**Large ribosomal subunit protein uL11 (rplK), Lactococcus lactis [Q9CE46]**

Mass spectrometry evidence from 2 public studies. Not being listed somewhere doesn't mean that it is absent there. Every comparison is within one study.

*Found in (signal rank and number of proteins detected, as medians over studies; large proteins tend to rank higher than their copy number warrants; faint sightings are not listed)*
- cultured cells  rank 73 of 890 (1 study)
- cultured cells  rank 240 of 1000 (1 study)

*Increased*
- pH 8 vs pH 6 — Lactococcus lactis subsp. lactis biovar diacetylactis FM03 cells from lactose-limited chemostats — 1.9× (n=4)